## copz2, Coatomer subunit zeta, Danio rerio [A0A8M3B882]

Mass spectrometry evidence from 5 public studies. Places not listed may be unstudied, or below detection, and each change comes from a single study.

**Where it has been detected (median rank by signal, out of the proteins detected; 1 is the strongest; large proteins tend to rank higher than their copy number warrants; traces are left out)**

* larval trunk | rank 700 of 5700 (1 study)
* liver | rank 1400 of 5200 (1 study)
* embryo | rank 3800 of 5700 (2 studies, 2300 to 5200)

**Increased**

* zebrafish PAC2 embryonic cell line cultured cells; day 14 (stationary phase) vs day 8 (exponential phase): 2.4-fold (n=4)
* zebrafish PAC2 embryonic cell line cultured cells; day 28 (late stationary phase) vs day 4 (early exponential phase): 1.8-fold (n=3)
* zebrafish PAC2 embryonic cell line cultured cells; day 18 (early stationary phase) vs day 7 (mid-exponential phase): 2.1-fold (n=3)